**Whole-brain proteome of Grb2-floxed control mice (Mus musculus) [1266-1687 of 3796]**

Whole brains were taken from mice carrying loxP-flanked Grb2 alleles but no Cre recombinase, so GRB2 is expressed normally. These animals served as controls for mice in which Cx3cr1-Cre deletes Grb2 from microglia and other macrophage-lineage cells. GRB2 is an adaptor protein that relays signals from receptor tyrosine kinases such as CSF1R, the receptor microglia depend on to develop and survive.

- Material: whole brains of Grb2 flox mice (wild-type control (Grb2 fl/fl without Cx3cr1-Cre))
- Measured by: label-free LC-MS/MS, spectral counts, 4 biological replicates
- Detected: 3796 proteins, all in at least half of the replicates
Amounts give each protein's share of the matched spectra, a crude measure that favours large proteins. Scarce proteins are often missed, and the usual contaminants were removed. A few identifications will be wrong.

Gene	Description	Share (%)	Found in
Blmh	Bleomycin hydrolase	0.02	4/4
Cd200	OX-2 membrane glycoprotein	0.02	4/4
Trim9	E3 ubiquitin-protein ligase TRIM9	0.02	4/4
Hnrnpa0	Heterogeneous nuclear ribonucleoprotein A0	0.02	4/4
Dock4	Dedicator of cytokinesis protein 4	0.02	4/4
Syngr1	Synaptogyrin-1	0.02	4/4
Atp5mf	ATP synthase F(0) complex subunit f, mitochondrial	0.02	4/4
Stam	Signal transducing adapter molecule 1	0.02	4/4
Cd47	Leukocyte surface antigen CD47	0.02	4/4
Ncln	BOS complex subunit NCLN	0.02	4/4
Mark2	Serine/threonine-protein kinase MARK2	0.02	4/4
Rnf214	RING finger protein 214	0.02	4/4
Pitrm1	Presequence protease, mitochondrial	0.02	4/4
Asns	Asparagine synthetase [glutamine-hydrolyzing]	0.02	4/4
Gorasp2	Golgi reassembly-stacking protein 2	0.02	4/4
Cacna2d1	Voltage-dependent calcium channel subunit alpha-2/delta-1	0.02	4/4
Eif3f	Eukaryotic translation initiation factor 3 subunit F	0.02	4/4
Usp15	Ubiquitin carboxyl-terminal hydrolase 15	0.02	4/4
Rbbp4	Histone-binding protein RBBP4	0.02	4/4
Cox5a	Cytochrome c oxidase subunit 5A, mitochondrial	0.02	4/4
Rnmt	mRNA cap guanine-N(7) methyltransferase	0.02	4/4
C2cd2l	Phospholipid transfer protein C2CD2L	0.02	4/4
Nploc4	Nuclear protein localization protein 4 homolog	0.02	4/4
Psmd14	26S proteasome non-ATPase regulatory subunit 14	0.02	4/4
Aldh3a2	Aldehyde dehydrogenase family 3 member A2	0.02	4/4
Exoc5	Exocyst complex component 5	0.02	4/4
Atxn2l	Ataxin-2-like protein	0.02	4/4
Plppr3	Phospholipid phosphatase-related protein type 3	0.02	4/4
Aldh1a1	Aldehyde dehydrogenase 1A1	0.019	4/4
Psmd5	26S proteasome non-ATPase regulatory subunit 5	0.019	4/4
Eci1	Enoyl-CoA delta isomerase 1, mitochondrial	0.019	4/4
Lancl1	Glutathione S-transferase LANCL1	0.019	4/4
Epm2aip1	EPM2A-interacting protein 1	0.019	4/4
H1-5	Histone H1.5	0.019	4/4
Anxa3	Annexin A3	0.019	4/4
Ykt6	Synaptobrevin homolog YKT6	0.019	4/4
Stx7	Syntaxin-7	0.018	4/4
Tsg101	Tumor susceptibility gene 101 protein	0.018	4/4
Mff	Mitochondrial fission factor	0.018	4/4
Psmb7	Proteasome subunit beta type-7	0.018	4/4
Rala	Ras-related protein Ral-A	0.018	4/4
Pex19	Peroxisomal biogenesis factor 19	0.018	4/4
Mark3	MAP/microtubule affinity-regulating kinase 3	0.018	4/4
Gapvd1	GTPase-activating protein and VPS9 domain-containing protein 1	0.018	4/4
Sec14l2	SEC14-like protein 2	0.018	4/4
Dock3	Dedicator of cytokinesis protein 3	0.018	4/4
Itgav	Integrin alpha-V	0.018	4/4
Tubb2b	Tubulin beta-2B chain	0.018	4/4
Kcna2	Potassium voltage-gated channel subfamily A member 2	0.018	4/4
Ahnak	AHNAK nucleoprotein	0.018	4/4
Eif4a3	Eukaryotic initiation factor 4A-III	0.018	4/4
Hnrnph2	Heterogeneous nuclear ribonucleoprotein H2	0.018	4/4
Exoc8	Exocyst complex component 8	0.018	4/4
Mia3	Transport and Golgi organization protein 1 homolog	0.018	4/4
Agpat3	1-acyl-sn-glycerol-3-phosphate acyltransferase gamma	0.018	4/4
Prkca	Protein kinase C alpha type	0.018	4/4
Slc17a7	Vesicular glutamate transporter 1	0.018	4/4
Homer1	Homer protein homolog 1	0.018	4/4
Epn2	Epsin-2	0.018	4/4
Acsl1	Long-chain-fatty-acid--CoA ligase 1	0.018	4/4
Strn3	Striatin-3	0.018	4/4
Emc1	ER membrane protein complex subunit 1	0.018	4/4
Prpsap1	Phosphoribosyl pyrophosphate synthase-associated protein 1	0.018	4/4
H4c1	Histone H4	0.018	4/4
Adcy5	Adenylate cyclase type 5	0.018	4/4
Thy1	Thy-1 membrane glycoprotein	0.018	4/4
Mat2a	S-adenosylmethionine synthase isoform type-2	0.018	4/4
Actr10	Actin-related protein 10	0.018	4/4
Rps24	Small ribosomal subunit protein eS24	0.018	4/4
Coro7	Coronin-7	0.018	4/4
Eif3h	Eukaryotic translation initiation factor 3 subunit H	0.018	4/4
Rpl24	Large ribosomal subunit protein eL24	0.018	4/4
Ankfy1	Rabankyrin-5	0.018	4/4
Ybx1	Y-box-binding protein 1	0.018	4/4
Cyfip1	Cytoplasmic FMR1-interacting protein 1	0.018	4/4
Apoa1	Apolipoprotein A-I	0.018	4/4
Psmb3	Proteasome subunit beta type-3	0.018	4/4
Wdr44	WD repeat-containing protein 44	0.018	4/4
Timm50	Mitochondrial import inner membrane translocase subunit TIM50	0.018	4/4
Prkcsh	Glucosidase 2 subunit beta	0.018	4/4
Rab5b	Ras-related protein Rab-5B	0.018	4/4
Tnik	Traf2 and NCK-interacting protein kinase	0.018	4/4
Blvra	Biliverdin reductase A	0.018	4/4
Plcb4	1-phosphatidylinositol 4,5-bisphosphate phosphodiesterase	0.018	4/4
Naa15	N-alpha-acetyltransferase 15, NatA auxiliary subunit	0.018	4/4
Map4k4	Mitogen-activated protein kinase kinase kinase kinase 4	0.018	4/4
Elavl1	ELAV-like protein 1	0.018	4/4
Cpne4	Copine-4	0.018	4/4
Xpo5	Exportin-5	0.018	4/4
Micu3	Calcium uptake protein 3, mitochondrial	0.018	4/4
Nav1	Neuron navigator 1	0.018	4/4
Gaa	Lysosomal alpha-glucosidase	0.018	4/4
Reep2	Receptor expression-enhancing protein 2	0.018	4/4
Pycr2	Pyrroline-5-carboxylate reductase 2	0.018	4/4
Pak2	Serine/threonine-protein kinase PAK 2	0.018	4/4
Sgta	Small glutamine-rich tetratricopeptide repeat-containing protein alpha	0.018	4/4
Suclg2	Succinate--CoA ligase [GDP-forming] subunit beta, mitochondrial	0.018	4/4
Ivd	Isovaleryl-CoA dehydrogenase, mitochondrial	0.018	4/4
Atad1	Outer mitochondrial transmembrane helix translocase	0.018	4/4
Fech	Ferrochelatase, mitochondrial	0.018	4/4
Rps19	Small ribosomal subunit protein eS19	0.018	4/4
Cad	Multifunctional protein CAD	0.018	4/4
Cspg4	Chondroitin sulfate proteoglycan 4	0.018	4/4
Numbl	Numb-like protein	0.017	4/4
Apeh	Acylamino-acid-releasing enzyme	0.017	4/4
Tpd52l2	Tumor protein D54	0.017	4/4
Sult4a1	Sulfotransferase 4A1	0.017	4/4
Gabbr2	Gamma-aminobutyric acid type B receptor subunit 2	0.017	4/4
Sccpdh	Saccharopine dehydrogenase-like oxidoreductase	0.017	4/4
Rpl14-ps1	Large ribosomal subunit protein eL14	0.017	4/4
Cnn3	Calponin-3	0.017	4/4
Mif	Macrophage migration inhibitory factor	0.017	4/4
Snrpd2	Small nuclear ribonucleoprotein Sm D2	0.017	4/4
Inpp4a	Inositol polyphosphate-4-phosphatase type I A	0.017	4/4
Dock9	Dedicator of cytokinesis protein 9	0.017	4/4
Chd4	Chromodomain-helicase-DNA-binding protein 4	0.017	4/4
Ccdc88a	Girdin	0.017	4/4
Strn4	Striatin-4	0.017	4/4
Rbm14	RNA-binding protein 14	0.017	4/4
Map1lc3a	Microtubule-associated protein 1 light chain 3 alpha	0.017	4/4
Vps29	Vacuolar protein sorting-associated protein 29	0.017	4/4
Ass1	Argininosuccinate synthase	0.017	4/4
Plxnb2	Plexin-B2	0.017	4/4
Rpl31	Large ribosomal subunit protein eL31	0.017	4/4
Cds2	Phosphatidate cytidylyltransferase 2	0.017	4/4
Ncs1	Neuronal calcium sensor 1	0.017	4/4
Sarm1	NAD(+) hydrolase SARM1	0.017	3/4
Apba1	Amyloid-beta A4 precursor protein-binding family A member 1	0.017	4/4
Vcam1	Vascular cell adhesion protein 1	0.017	4/4
Syt7	Synaptotagmin-7	0.017	4/4
Ptn	Pleiotrophin	0.017	4/4
Pnp	Purine nucleoside phosphorylase	0.017	4/4
Scfd1	Sec1 family domain-containing protein 1	0.017	4/4
Gsta4	Glutathione S-transferase A4	0.017	4/4
Hadh	Hydroxyacyl-coenzyme A dehydrogenase, mitochondrial	0.017	4/4
Tmx4	Thioredoxin-related transmembrane protein 4	0.017	4/4
Nudcd3	NudC domain-containing protein 3	0.017	4/4
Vps26a	Vacuolar protein sorting-associated protein 26A	0.017	4/4
Rps25	Small ribosomal subunit protein eS25	0.017	4/4
Gabrb2	Gamma-aminobutyric acid receptor subunit beta-2	0.017	4/4
Aldh9a1	4-trimethylaminobutyraldehyde dehydrogenase	0.017	4/4
Tiprl	TIP41-like protein	0.017	4/4
Stxbp5	Syntaxin-binding protein 5	0.017	4/4
Dync1i2	Cytoplasmic dynein 1 intermediate chain 2	0.017	4/4
Evi5l	Ecotropic viral integration site 5 like	0.017	4/4
Chmp4b	Charged multivesicular body protein 4b	0.017	4/4
Aldh18a1	Delta-1-pyrroline-5-carboxylate synthase	0.017	4/4
Trim46	Tripartite motif-containing protein 46	0.017	4/4
Hdgfl2	Hepatoma-derived growth factor-related protein 2	0.017	4/4
Mpi	Mannose-6-phosphate isomerase	0.017	4/4
Nrxn2	Neurexin-2	0.017	4/4
Dhx15	ATP-dependent RNA helicase DHX15	0.017	4/4
Kifbp	KIF-binding protein	0.017	4/4
Ppm1h	Protein phosphatase 1H	0.017	4/4
Shroom2	Protein Shroom2	0.017	4/4
Acadm	Medium-chain specific acyl-CoA dehydrogenase, mitochondrial	0.017	4/4
Ugt8	2-hydroxyacylsphingosine 1-beta-galactosyltransferase	0.017	4/4
Zfr	Zinc finger RNA-binding protein	0.017	4/4
Mat2b	Methionine adenosyltransferase 2 subunit beta	0.017	4/4
Pde10a	cAMP and cAMP-inhibited cGMP 3',5'-cyclic phosphodiesterase 10A	0.017	4/4
Vgf	Neurosecretory protein VGF	0.017	4/4
Ube4b	Ubiquitin conjugation factor E4 B	0.017	4/4
Srrt	Serrate RNA effector molecule homolog	0.017	4/4
Diras1	GTP-binding protein Di-Ras1	0.017	4/4
Ndufs8	NADH dehydrogenase [ubiquinone] iron-sulfur protein 8, mitochondrial	0.017	4/4
Nipsnap1	Protein NipSnap homolog 1	0.017	4/4
Abcd3	ATP-binding cassette sub-family D member 3	0.017	4/4
Ehbp1	EH domain-binding protein 1	0.017	4/4
Fnta	Protein farnesyltransferase/geranylgeranyltransferase type-1 subunit alpha	0.017	4/4
Gabarapl2	Gamma-aminobutyric acid receptor-associated protein-like 2	0.017	4/4
Gpx4	Phospholipid hydroperoxide glutathione peroxidase GPX4	0.017	4/4
Nfs1	Cysteine desulfurase	0.017	4/4
Agpat4	1-acyl-sn-glycerol-3-phosphate acyltransferase delta	0.017	4/4
Vps13c	Intermembrane lipid transfer protein VPS13C	0.017	4/4
Arl3	ADP-ribosylation factor-like protein 3	0.017	4/4
Crat	Carnitine O-acetyltransferase	0.017	4/4
Gsr	Glutathione reductase, mitochondrial	0.017	4/4
Apex1	DNA repair nuclease/redox regulator APEX1	0.017	4/4
Kif3a	Kinesin-like protein KIF3A	0.017	4/4
Mpc2	Mitochondrial pyruvate carrier 2	0.017	4/4
Grm2	Metabotropic glutamate receptor 2	0.017	4/4
Hepacam	Hepatic and glial cell adhesion molecule	0.016	4/4
Agfg1	Arf-GAP domain and FG repeat-containing protein 1	0.016	4/4
Ddost	Dolichyl-diphosphooligosaccharide--protein glycosyltransferase 48 kDa subunit	0.016	4/4
Eif3g	Eukaryotic translation initiation factor 3 subunit G	0.016	4/4
Tomm34	Mitochondrial import receptor subunit TOM34	0.016	4/4
Rab21	Ras-related protein Rab-21	0.016	4/4
Tfg	TFG protein	0.016	4/4
Pmpca	Mitochondrial-processing peptidase subunit alpha	0.016	4/4
Sf3a1	Splicing factor 3A subunit 1	0.016	4/4
Cd81	CD81 antigen	0.016	4/4
Rangap1	Ran GTPase-activating protein 1	0.016	4/4
Actr1b	Beta-centractin	0.016	4/4
Ado	2-aminoethanethiol dioxygenase	0.016	4/4
Clstn1	Calsyntenin-1	0.016	4/4
Rabggta	Geranylgeranyl transferase type-2 subunit alpha	0.016	4/4
Ahi1	Jouberin	0.016	4/4
Pitpnb	Phosphatidylinositol transfer protein beta isoform	0.016	4/4
Taok1	Serine/threonine-protein kinase TAO1	0.016	4/4
Map2k6	Dual specificity mitogen-activated protein kinase kinase 6	0.016	4/4
Kalrn	Kalirin	0.016	4/4
Vps52	Vacuolar protein sorting-associated protein 52 homolog	0.016	4/4
Tp53bp1	TP53-binding protein 1	0.016	4/4
Erc2	ERC protein 2	0.016	4/4
Phb1	Prohibitin 1	0.016	4/4
Hagh	Hydroxyacylglutathione hydrolase, mitochondrial	0.016	4/4
Ptk2	Focal adhesion kinase 1	0.016	4/4
Gabra1	Gamma-aminobutyric acid receptor subunit alpha-1	0.016	4/4
Ptprn2	Receptor-type tyrosine-protein phosphatase N2	0.016	4/4
Psmb6	Proteasome subunit beta type-6	0.016	4/4
Ube2k	Ubiquitin-conjugating enzyme E2 K	0.016	4/4
Ptcd3	Small ribosomal subunit protein mS39	0.016	4/4
Bltp3b	Bridge-like lipid transfer protein family member 3B	0.016	4/4
Actr3b	Actin-related protein 3B	0.016	4/4
Acss2	Acetyl-coenzyme A synthetase, cytoplasmic	0.016	4/4
Stk24	Serine/threonine-protein kinase 24	0.016	4/4
Cnbp	CCHC-type zinc finger nucleic acid binding protein	0.016	4/4
Pdcd6	Programmed cell death protein 6	0.016	4/4
Blvrb	Flavin reductase (NADPH)	0.016	4/4
Fis1	Mitochondrial fission 1 protein	0.016	4/4
Hdgfl3	Hepatoma-derived growth factor-related protein 3	0.016	4/4
Ndufa8	NADH dehydrogenase [ubiquinone] 1 alpha subcomplex subunit 8	0.016	4/4
Mccc2	Methylcrotonoyl-CoA carboxylase beta chain, mitochondrial	0.016	4/4
Rras2	Ras-related protein R-Ras2	0.016	4/4
Mtx1	Metaxin-1	0.016	4/4
Tmem33	Transmembrane protein 33	0.016	4/4
Sf3b2	Splicing factor 3B subunit 2	0.016	4/4
Uba5	Ubiquitin-like modifier-activating enzyme 5	0.016	4/4
Lnpk	Endoplasmic reticulum junction formation protein lunapark	0.016	4/4
Pld3	5'-3' exonuclease PLD3	0.016	4/4
Sik3	Serine/threonine-protein kinase SIK3	0.016	4/4
Nipsnap2	Protein NipSnap homolog 2	0.016	4/4
Larp1	La-related protein 1	0.016	4/4
Rheb	GTP-binding protein Rheb	0.016	4/4
Mecp2	Methyl-CpG-binding protein 2	0.016	4/4
Adam22	Disintegrin and metalloproteinase domain-containing protein 22	0.016	4/4
Mccc1	Methylcrotonoyl-CoA carboxylase subunit alpha, mitochondrial	0.016	4/4
Kpna6	Importin subunit alpha-7	0.016	4/4
Brsk2	Serine/threonine-protein kinase BRSK2	0.016	4/4
Emd	Emerin	0.016	4/4
Ewsr1	RNA-binding protein EWS	0.016	4/4
Psmd4	26S proteasome non-ATPase regulatory subunit 4	0.016	4/4
Ndufa13	NADH dehydrogenase [ubiquinone] 1 alpha subcomplex subunit 13	0.016	4/4
Nap1l1	Nucleosome assembly protein 1-like 1	0.016	4/4
Apoo	MICOS complex subunit Mic26	0.016	4/4
Set	Protein SET	0.016	4/4
Arl8b	ADP-ribosylation factor-like protein 8B	0.016	4/4
Lcmt1	Leucine carboxyl methyltransferase 1	0.016	4/4
Gpx1	Glutathione peroxidase 1	0.016	4/4
Ampd3	AMP deaminase 3	0.016	4/4
Actn4	Alpha-actinin-4	0.016	4/4
Hnrnpf	Heterogeneous nuclear ribonucleoprotein F	0.016	4/4
Ergic1	Endoplasmic reticulum-Golgi intermediate compartment protein 1	0.016	4/4
Arl6ip5	PRA1 family protein 3	0.016	4/4
Adsl	Adenylosuccinate lyase	0.016	4/4
Ndufs4	NADH dehydrogenase [ubiquinone] iron-sulfur protein 4, mitochondrial	0.016	4/4
Prkra	Interferon-inducible double-stranded RNA-dependent protein kinase activator A	0.016	4/4
Hmox2	Heme oxygenase 2	0.016	4/4
Cryl1	Lambda-crystallin homolog	0.016	4/4
Oga	Protein O-GlcNAcase	0.015	4/4
Ppp6r2	Serine/threonine-protein phosphatase 6 regulatory subunit 2	0.015	4/4
Dlgap4	Disks large-associated protein 4	0.015	4/4
Nmt2	Glycylpeptide N-tetradecanoyltransferase 2	0.015	4/4
Cacng8	Voltage-dependent calcium channel gamma-8 subunit	0.015	4/4
Pcdh9	Protocadherin 9	0.015	4/4
Araf	Serine/threonine-protein kinase A-Raf	0.015	4/4
Hebp1	Heme-binding protein 1	0.015	4/4
Atox1	Copper transport protein ATOX1	0.015	4/4
Ly6h	Lymphocyte antigen 6H	0.015	4/4
Fmr1	Fragile X messenger ribonucleoprotein 1	0.015	4/4
Camsap1	Calmodulin-regulated spectrin-associated protein 1	0.015	4/4
Cend1	Cell cycle exit and neuronal differentiation protein 1	0.015	4/4
Arpc5	Actin-related protein 2/3 complex subunit 5	0.015	4/4
Tmed10	Transmembrane emp24 domain-containing protein 10	0.015	4/4
G3bp1	Ras GTPase-activating protein-binding protein 1	0.015	4/4
Gnai2	Guanine nucleotide-binding protein G(i) subunit alpha-2	0.015	4/4
Dnm2	Dynamin-2	0.015	4/4
Eif2a	Eukaryotic translation initiation factor 2A	0.015	4/4
Src	Proto-oncogene tyrosine-protein kinase Src	0.015	4/4
Mybbp1a	Myb-binding protein 1A	0.015	4/4
Shisa7	Protein shisa-7	0.014	4/4
Cntnap2	Contactin-associated protein-like 2	0.014	4/4
Gclc	Glutamate--cysteine ligase catalytic subunit	0.014	4/4
Rps28	Small ribosomal subunit protein eS28	0.014	4/4
Gabbr1	Gamma-aminobutyric acid type B receptor subunit 1	0.014	4/4
Coro1b	Coronin-1B	0.014	4/4
Cyb5a	Cytochrome b5	0.014	4/4
Zyx	Zyxin	0.014	4/4
Rab12	Ras-related protein Rab-12	0.014	4/4
Rpl27a	Large ribosomal subunit protein uL15	0.014	4/4
Nit2	Omega-amidase NIT2	0.014	4/4
H1-2	Histone H1.2	0.014	4/4
Slc32a1	Vesicular inhibitory amino acid transporter	0.014	4/4
Cpne1	Copine-1	0.014	4/4
Ddah2	Putative hydrolase DDAH2	0.014	4/4
Cadps2	Calcium-dependent secretion activator 2	0.014	4/4
Adgrl3	Adhesion G protein-coupled receptor L3	0.014	4/4
Vps36	Vacuolar protein-sorting-associated protein 36	0.014	4/4
Tbcb	Tubulin-folding cofactor B	0.014	4/4
Necab2	N-terminal EF-hand calcium-binding protein 2	0.014	4/4
Dtna	Dystrobrevin alpha	0.014	4/4
Aacs	Acetoacetyl-CoA synthetase	0.014	4/4
Lsamp	Limbic system-associated membrane protein	0.014	4/4
Shmt2	Serine hydroxymethyltransferase, mitochondrial	0.014	4/4
Mlec	Malectin	0.014	4/4
Tsnax	Translin-associated protein X	0.014	4/4
Arhgap44	Rho GTPase-activating protein 44	0.014	4/4
Pepd	Xaa-Pro dipeptidase	0.014	4/4
Preb	Guanine nucleotide-exchange factor SEC12	0.014	4/4
Ddx19b	RNA helicase	0.014	4/4
Plxna2	Plexin-A2	0.014	4/4
Rap2b	Ras-related protein Rap-2b	0.014	4/4
Tom1	Target of Myb1 membrane trafficking protein	0.014	4/4
Efr3b	Protein EFR3 homolog B	0.014	4/4
Atp1b3	Sodium/potassium-transporting ATPase subunit beta-3	0.014	4/4
Wdr13	WD repeat-containing protein 13	0.014	4/4
Uba3	NEDD8-activating enzyme E1 catalytic subunit	0.014	4/4
Rpl21	Large ribosomal subunit protein eL21	0.014	4/4
Pigs	GPI-anchor transamidase component PIGS	0.014	4/4
Bphl	Serine hydrolase BPHL	0.014	4/4
Adcy9	Adenylate cyclase type 9	0.014	4/4
Rps27	Small ribosomal subunit protein eS27	0.014	4/4
Sort1	Sortilin	0.014	4/4
Gnb5	Guanine nucleotide-binding protein subunit beta-5	0.014	4/4
Arhgef12	Rho guanine nucleotide exchange factor 12	0.014	4/4
Evl	Ena/VASP-like protein	0.014	4/4
Gucy1a2	Guanylate cyclase soluble subunit alpha-2	0.014	4/4
Srpk2	SRSF protein kinase 2	0.014	4/4
Mast1	Microtubule-associated serine/threonine-protein kinase 1	0.014	4/4
Ndufv2	NADH dehydrogenase [ubiquinone] flavoprotein 2, mitochondrial	0.014	4/4
Cdebp	Amyloid beta precursor like protein 2	0.014	4/4
Ptma	Prothymosin alpha	0.014	4/4
Ubxn1	UBX domain-containing protein 1	0.014	4/4
Dbt	Lipoamide acyltransferase component of branched-chain alpha-keto acid dehydrogenase complex, mitochondrial	0.014	4/4
Hint1	Adenosine 5'-monophosphoramidase HINT1	0.014	4/4
Osbpl8	Oxysterol-binding protein-related protein 8	0.014	4/4
Capns1	Calpain small subunit 1	0.014	4/4
Ttyh1	Protein tweety homolog 1	0.014	4/4
Eif3d	Eukaryotic translation initiation factor 3 subunit D	0.014	4/4
Nebl	LIM zinc-binding domain-containing Nebulette	0.014	4/4
Ppp2r5b	Serine/threonine-protein phosphatase 2A 56 kDa regulatory subunit beta isoform	0.014	4/4
Aimp2	Aminoacyl tRNA synthase complex-interacting multifunctional protein 2	0.014	4/4
Rnh1	Ribonuclease inhibitor	0.014	4/4
Fahd2a	Oxaloacetate tautomerase Fahd2a, mitochondrial	0.014	4/4
Stoml2	Stomatin-like protein 2, mitochondrial	0.014	4/4
Dgkb	Diacylglycerol kinase beta	0.014	4/4
Ctsb	Cathepsin B	0.014	4/4
Dgki	Diacylglycerol kinase iota	0.014	4/4
Nipsnap3b	Protein NipSnap homolog 3B	0.014	4/4
Dab2ip	Disabled homolog 2-interacting protein	0.014	4/4
Ndufs5	NADH dehydrogenase [ubiquinone] iron-sulfur protein 5	0.014	4/4
Serpine2	Glia-derived nexin	0.014	4/4
Clvs1	Clavesin-1	0.014	4/4
Psmd9	26S proteasome non-ATPase regulatory subunit 9	0.014	4/4
Plpbp	Pyridoxal phosphate homeostasis protein	0.014	4/4
Uba6	Ubiquitin-like modifier-activating enzyme 6	0.014	4/4
Vps33a	Vacuolar protein sorting-associated protein 33A	0.014	4/4
Kifap3	Kinesin-associated protein 3	0.014	4/4
Bub3	Mitotic checkpoint protein BUB3	0.014	4/4
Gnal	Guanine nucleotide-binding protein G(olf) subunit alpha	0.014	4/4
Bcr	Breakpoint cluster region protein	0.014	4/4
Scamp3	Secretory carrier-associated membrane protein 3	0.014	4/4
Rab11fip5	Rab11 family-interacting protein 5	0.014	4/4
Gng2	Guanine nucleotide-binding protein G(I)/G(S)/G(O) subunit gamma-2	0.014	4/4
Akr7a2	Aflatoxin B1 aldehyde reductase member 2	0.014	4/4
Sh3glb1	Endophilin-B1	0.014	4/4
Bcat1	Branched-chain-amino-acid aminotransferase, cytosolic	0.014	4/4
Cit	Citron Rho-interacting kinase	0.014	4/4
Brinp1	BMP/retinoic acid-inducible neural-specific protein 1	0.014	4/4
Ranbp3	Ran-binding protein 3	0.014	4/4
Tmx3	Protein disulfide-isomerase TMX3	0.014	4/4
Slc8a1	Sodium/calcium exchanger 1	0.014	4/4
Ptms	Parathymosin	0.014	4/4
Tbc1d10b	TBC1 domain family member 10B	0.014	4/4
Flot1	Flotillin-1	0.014	4/4
Matk	Megakaryocyte-associated tyrosine-protein kinase	0.014	4/4
Mtnd5	NADH-ubiquinone oxidoreductase chain 5	0.014	4/4
Hibadh	3-hydroxyisobutyrate dehydrogenase, mitochondrial	0.014	4/4
Mtss2	Protein MTSS 2	0.014	4/4
Psma4	Proteasome subunit alpha type-4	0.014	4/4
Slc25a23	Mitochondrial adenyl nucleotide antiporter SLC25A23	0.014	4/4
Pcnp	PEST proteolytic signal-containing nuclear protein	0.014	4/4
Dcps	m7GpppX diphosphatase	0.014	4/4
Ttll12	Tubulin--tyrosine ligase-like protein 12	0.014	4/4
Sri	Sorcin	0.014	4/4
Psme1	Proteasome activator complex subunit 1	0.014	4/4
Elp2	Elongator complex protein 2	0.014	4/4
Prmt5	Protein arginine N-methyltransferase 5	0.014	4/4
Arhgap26	Rho GTPase-activating protein 26	0.014	4/4
Gna13	Guanine nucleotide-binding protein subunit alpha-13	0.014	4/4
Papss1	Bifunctional 3'-phosphoadenosine 5'-phosphosulfate synthase 1	0.014	4/4
Tkfc	Triokinase/FMN cyclase	0.014	4/4
Nav3	Neuron navigator 3	0.014	4/4
Cdv3	Protein CDV3	0.014	4/4
Safb	Scaffold attachment factor B1	0.014	4/4
Gria3	Glutamate receptor 3	0.014	4/4
Mblac2	Acyl-coenzyme A thioesterase MBLAC2	0.014	4/4
Atxn2	Ataxin-2	0.014	4/4
Cdc5l	Cell division cycle 5-like protein	0.014	4/4
Arf6	ADP-ribosylation factor 6	0.014	4/4
Oplah	5-oxoprolinase	0.014	4/4
Tmx2	Thioredoxin-related transmembrane protein 2	0.014	4/4
Itpa	Inosine triphosphate pyrophosphatase	0.014	4/4
Tpd52	Tumor protein D52	0.014	4/4
Cpd	Carboxypeptidase D	0.014	4/4
Atp9a	Probable phospholipid-transporting ATPase IIA	0.014	4/4
Gmds	GDP-mannose 4,6 dehydratase	0.013	4/4
Arfgef2	Brefeldin A-inhibited guanine nucleotide-exchange protein 2	0.013	4/4
Prkcd	Protein kinase C delta type	0.013	4/4
Thnsl1	Threonine synthase-like 1	0.013	4/4
Pik3r4	Phosphoinositide 3-kinase regulatory subunit 4	0.013	4/4
Csnk2a2	Casein kinase II subunit alpha'	0.013	4/4
Tsn	Translin	0.013	4/4
Comt	Catechol O-methyltransferase	0.013	4/4
Ndrg1	Protein NDRG1	0.013	4/4
Syt2	Synaptotagmin-2	0.013	3/4
Srsf3	Serine/arginine-rich splicing factor 3	0.013	4/4
Rhog	Rho-related GTP-binding protein RhoG	0.013	4/4
Slc6a1	Sodium- and chloride-dependent GABA transporter 1	0.013	4/4
Capn5	Calpain-5	0.013	4/4
Chordc1	Cysteine and histidine-rich domain-containing protein 1	0.013	4/4
Cops8	COP9 signalosome complex subunit 8	0.013	4/4